**ATP-dependent RNA helicase (Ddx10) in Rattus norvegicus**

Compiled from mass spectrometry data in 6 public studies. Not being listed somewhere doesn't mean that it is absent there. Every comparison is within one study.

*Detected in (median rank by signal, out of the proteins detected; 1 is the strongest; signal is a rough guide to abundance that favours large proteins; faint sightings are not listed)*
heart primordium — rank 1300 of 7200 (1 study)
atrial cardiomyocytes — rank 1400 of 4400 (1 study)
primitive heart tube — rank 1800 of 7100 (1 study)
R28 cells — rank 1800 of 4200 (1 study)
cultured neuronal cells — rank 2200 of 6300 (1 study)
NR8383 cells — rank 2700 of 6000 (1 study)

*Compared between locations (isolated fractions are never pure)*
Rattus norvegicus INS-1E cells; nucleus vs total lysate: 11× higher (n=3)